Title: Metabolites in human K562 leukemia cells extracted with a thiol-trapping buffer

K562 cells, a human chronic myeloid leukemia line grown in suspension, were exposed to 5 µM methotrexate for 0, 4 or 24 hours and profiled by HILIC LC-MS. Methotrexate inhibits dihydrofolate reductase and disrupts one-carbon and nucleotide metabolism. The cells were extracted in cold methanol with ammonium acetate and ascorbate plus Ellman's reagent (DTNB), which reacts with free thiols to protect redox-sensitive metabolites. This page pools all time points into a single description of the cells' metabolite content.

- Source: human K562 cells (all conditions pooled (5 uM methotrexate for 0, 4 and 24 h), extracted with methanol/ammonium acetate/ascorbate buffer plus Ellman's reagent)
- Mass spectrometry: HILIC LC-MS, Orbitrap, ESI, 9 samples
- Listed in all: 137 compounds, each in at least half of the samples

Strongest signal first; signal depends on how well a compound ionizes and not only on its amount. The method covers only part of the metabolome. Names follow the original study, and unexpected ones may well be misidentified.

- Phosphocholine
- Creatine
- Glutamine
- Proline
- Pantothenic acid
- Glycerophosphocholine
- Arginine
- 2-Hydroxyglutaric acid
- Carnitine
- Phosphocreatine
- Lactic acid
- Taurine
- CAR 2:0
- Histidine
- Betaine
- Glutamic acid
- Citric acid
- CAR 5:0
- Isoleucine
- Alanine
- Leucine
- Methionine
- S-Adenosylmethionine
- Tyrosine
- Creatinine
- CAR 3:0
- NAD+
- Asparagine
- Malic acid
- Threonine
- 5'-Methylthioadenosine
- Adenine
- Glyceric acid
- Tryptophan
- Valine
- ATP
- Palmitic acid
- Aspartic acid
- Nicotinamide
- Hypotaurine
- Pyridoxine
- Phenylalanine
- CAR 4:0
- UTP
- Methionine sulfoxide
- Cystathionine
- UDP
- Biotin
- UDP-hexose
- beta-Alanine
- Lysine
- Urocanic acid
- Hydroxyproline or 5-Aminolevulinic acid
- Ornithine
- UDP-N-acetylglucosamine
- Serine
- Argininosuccinic acid
- dUMP
- Choline
- 3-Methyl-2-oxovaleric acid
- 3-Phosphoglyceric acid
- Succinic acid
- cis-Aconitic acid
- 2-Aminoadipic acid
- S-Adenosylhomocysteine
- N-Acetylserine
- Fumaric acid
- Glycineamide ribonucleotide
- Carnosine
- ADP
- Glutathione disulfide
- CTP
- Cytosine
- Phosphoenolpyruvic acid
- Citrulline
- Uric acid
- N-Acetylaspartic acid
- Guanine
- DHAP
- Phosphoethanolamine
- Pipecolic acid
- AICAR
- Cystine
- PRPP
- Glycine
- Acetyl-CoA
- Kynurenine
- Acetoacetic acid
- GTP
- gamma-Glutamylalanine
- N2-Acetyllysine
- NADH
- N-Acetylglutamine
- NADP+
- Orotic acid
- Fructose 6-phosphate or Glucose 1-phosphate
- AMP
- NADPH
- Xanthine
- Glucose 6-phosphate
- Pyridoxal
- 2,3-Bisphosphoglyceric acid
- Trimethyllysine
- Ribose 1-phosphate
- Pentose phosphate
- 3-Methyl-2-oxobutanoic acid
- UMP
- Deoxycytidine
- FAD
- Hypoxanthine
- Sedoheptulose 7-phosphate
- Cytidine
- Sarcosine
- dTTP
- N-Acetylglutamic acid
- CDP
- GDP
- dATP
- Glycerol 3-phosphate
- cAMP
- Anserine
- Kynurenic acid
- IMP
- Homocitrulline
- 6-Phosphogluconic acid
- Guanidoacetic acid
- Folic acid
- N-Formylmethionine
- N-Acetylmethionine
- S-Methylcysteine
- Inosine
- Phenylacetylglutamine
- Pseudouridine
- CMP
- Uridine
- GMP
- Xanthosine

Phosphocholine, creatine and glutamine lead the list, followed by proline, pantothenate, glycerophosphocholine and arginine, a pattern typical of rapidly growing cultured cells. Glutathione disulfide and cystine appear in the list. Because the three methotrexate time points are pooled, the list describes K562 cells in general and not any single treatment state.